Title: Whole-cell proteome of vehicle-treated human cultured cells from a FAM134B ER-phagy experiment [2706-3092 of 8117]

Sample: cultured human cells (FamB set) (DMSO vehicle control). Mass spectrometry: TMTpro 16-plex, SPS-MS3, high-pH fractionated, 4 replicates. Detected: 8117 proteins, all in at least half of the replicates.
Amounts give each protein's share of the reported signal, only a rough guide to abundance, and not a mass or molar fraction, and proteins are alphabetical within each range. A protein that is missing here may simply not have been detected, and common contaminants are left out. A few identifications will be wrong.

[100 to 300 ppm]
ABAT; ABHD12; ALDH5A1; ANXA8L1; ARMC10; C9orf78; CAPN5; CCDC91; CDK9; CIAO1; CSTF1; DCTN3; EIF4G3; EMSY; ESD; EXOSC2; FN1; GSTZ1; HSPA12A; IRGQ; KIF3B.
L1CAM; MYL6B; NDUFA5; NIF3L1; ORC4; PATJ; PBDC1; PEBP1; PFDN2; PIN1; PIP4K2C; PPP2CB; PTMS; RHEB; RP2; RPL38; RPRD1B; SDF4; SEL1L; SEPTIN5; SETD3.
SH3BP1; SIN3B; SLC25A17; SNX9; TARS3; TOE1; USP32; USP8; VARS2; ZBTB11; ZNF644.

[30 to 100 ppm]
AACS; ABCB10; ABHD14B; ACAA1; ACAD10; ACADSB; ACAT2; ACOX3; ACTR10; ADNP2; AK4; ALAS1.
ANKRD50; ANKRD52; ANXA3; APLP2; APOBEC3B; ARAF; ARAP1; ARF5; ARF6; ARFGEF1; ARHGAP17; ARIH1.
ARL1; ARL2; ARL3; ARMCX3; ASAH1; ATL2; ATP11A; ATP5MJ; ATP6AP1; ATP6V0D1; BCAP29; BLM.
BLVRB; BMI1; BRIP1; C17orf75; CAB39; CAMK4; CASC3; CASP6; CASP8; CBFB; CC2D1A; CCDC50.
CCDC90B; CDC42BPA; CDKN2AIP; CENPH; CENPI; CFDP1; CHID1; CHLSN; CHTOP; CMBL; CMTR1; CNNM4.
CNTNAP1; COG2; COG7; COL6A1; COQ8B; CORO2A; CPNE2; CPS1; CRYZL1; CUTA; CWC15; CYFIP2.
DAPK3; DBT; DCP1B; DCPS; DDX11L8; DERA; DGKA; DGLUCY; DHPS; DIABLO; DIAPH2; DNAAF10.
DNAJC17; DNPEP; DPYSL4; DSCC1; EDC3; EEFSEC; EIF2B4; EMD; ENO3; ENSA; EP300; ERGIC3.
ERI1; ERMP1; EXD2; EXOSC6; FAHD1; FAM114A1; FAS; FBN2; FBXO22; FECH; FKBP5; FOXK2.
FSTL1; FUT8; GABPA; GALK1; GCLM; GGA2; GGA3; GGCX; GINS4; GLA; GNAO1; GNPAT.
GNPNAT1; GOLM1; GSK3B; H2AZ2; HACD3; HDAC6; HDHD5; HEATR3; HEATR6; HELZ2; HIRIP3; HMBS.
HPF1; HS2ST1; IGBP1; INTS4; INTS6; INTS7; INTS8; IRF2BPL; ISCU; ISY1; ITCH; ITGA5.
ITPA; KDM5A; KIAA1217; KIF5C; KIN; KMT2B; KPNA6; LACTB2; LANCL2; LGALS3BP; LMCD1; LMF2.
LNPEP; LNPK; LPP; LRCH3; LRRC1; LSM14B; LZIC; MAK16; MAN1B1; MAP3K4; MAPK14; MAPK8.
MAPRE2; MCRS1; MED17; MEMO1; MIA2; MLF2; MOB1B; MORC3; MRPL10; MRPL14; MRPS16; MRPS18A.
MRPS2; MRPS34; MRPS35; MTA3; MTCH1; MTMR2; MTX1; MYCBP; MYO18B; NACC1; NCOR1; NCSTN.
NDRG1; NDUFAF4; NDUFS6; NEDD4; NEDD4L; NEDD8; NEK7; NEK9; NFKB1; NFRKB; NGDN; NHP2.
NIP7; NOL7; NRBP1; NUP35; OAS3; OPTN; P3H3; PCF11; PDE12; PDLIM5; PDP1; PELO.
PEX5; PGM3; PHKA1; PIK3C3; PLGRKT; PNPLA6; POLD2; POLR3C; POM121C; PPIL1; PPP1CA; PPP4C.
PPT1; PRCP; PRDM2; PRKCI; PRKRA; PRPF18; PRPF38B; PSMD10; PSME3IP1; PTPA; PTPN12; PTPRG.
QKI; RAB11FIP5; RAB23; REST; RHOT1; RIOX2; RIPOR1; RNASEH2A; RPA3; RPS27; RRP8; RTF2.
SAP30BP; SARS2; SCARB1; SCCPDH; SDF2L1; SEC11A; SEC14L1; SEC24A; SEPHS1; SERF2; SF3B6; SFSWAP.
SFXN3; SH3GLB1; SHMT1; SHTN1; SKA1; SLC16A1; SLC27A1; SLC27A4; SLC39A14; SLC4A7; SLC7A5; SMAD3.
SMARCB1; SMARCD1; SMYD5; SNRPB2; SPTY2D1; SREBF1; STAMBP; STAT2; STIM1; STOM; STX12; STX3.
SUZ12; TAB1; TBC1D13; TBC1D23; TBC1D5; TBCA; TDRKH; TENT4B; TGFB2; THYN1; TIAL1; TP53RK.
TPD52L2; TRAF2; TRIM32; TRIT1; TRMT1; TRMT6; TRUB2; TTC27; TTC4; TTF1; TTK; TUBG1.
TUT1; TUT7; UBE2L3; UBE2Z; UCHL5; USP13; USP4; VPS16; VPS41; VTA1; WASF2; WDR18.
WRN; XPC; YAP1; YJU2; ZNF281; ZNF800; ZNFX1; ZPR1; ZWILCH; ZWINT.